Title: Amuc_1454 Polymer-forming cytoskeletal protein, Akkermansia muciniphila [B2UL03]

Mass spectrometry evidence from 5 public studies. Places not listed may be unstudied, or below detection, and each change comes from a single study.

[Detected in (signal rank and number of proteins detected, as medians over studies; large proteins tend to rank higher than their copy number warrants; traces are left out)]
- cultured cells | no. 160 of 710 (3 studies, 110 to 270)
- feces (Mus musculus with Bacteroides caecimuris with Akkermansia muciniphila) | no. 700 of 3900 (1 study)

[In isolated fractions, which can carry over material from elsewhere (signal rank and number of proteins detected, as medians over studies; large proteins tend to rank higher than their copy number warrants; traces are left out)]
- cultured cells, extracellular vesicles | no. 140 of 1200 (1 study)

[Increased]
- added Akkermansia muciniphila vs Bacteroides caecimuris alone, in Hsp60-deleted mice, in feces of gnotobiotic mice colonized with Bacteroides caecimuris: quantified only in Hsp60 deletion, +Akkermansia (n=6)

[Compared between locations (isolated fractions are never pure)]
- extracellular vesicles vs EV-free supernatant, in secreted fractions of Akkermansia muciniphila culture medium: 3.7× higher (n=3)